# Chlorocebus sabaeus AGO1, Argonaute RISC component 1

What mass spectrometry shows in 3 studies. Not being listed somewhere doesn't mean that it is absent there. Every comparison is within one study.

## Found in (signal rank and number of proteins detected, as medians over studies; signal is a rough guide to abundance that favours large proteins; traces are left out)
- Vero E6 cells: #2000 of 6100 (1 study)
- Vero E6 cells (Chlorocebus sabaeus with Severe acute respiratory syndrome coronavirus 2): #2300 of 5300 (2 studies, 2100 to 2500)
- COS-7 cells: #4700 of 7900 (1 study)